**PSMB4 (Proteasome subunit beta), Gallus gallus [H9L0U6]**

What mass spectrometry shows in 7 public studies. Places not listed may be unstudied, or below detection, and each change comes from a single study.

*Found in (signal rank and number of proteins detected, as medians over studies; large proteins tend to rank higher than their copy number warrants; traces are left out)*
midbrain	no. 660 of 5800 (1 study)
chondrogenic micromass culture	no. 680 of 5900 (1 study)
brain	no. 800 of 6300 (1 study)
liver	no. 1400 of 5300 (1 study)
DT40 cells	no. 1500 of 5100 (2 studies, 1300 to 1700)
bursa of Fabricius (Gallus gallus with Reticuloendotheliosis virus)	no. 2600 of 5600 (1 study)

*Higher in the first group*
day 15 vs day 1 of chondrogenic culture — chondrogenic micromass cultures from chicken embryonic limb bud chondroprogenitor cells — 1.7-fold (n=3)
day 6 vs day 1 of chondrogenic culture — chondrogenic micromass cultures from chicken embryonic limb bud chondroprogenitor cells — 1.7-fold (n=3)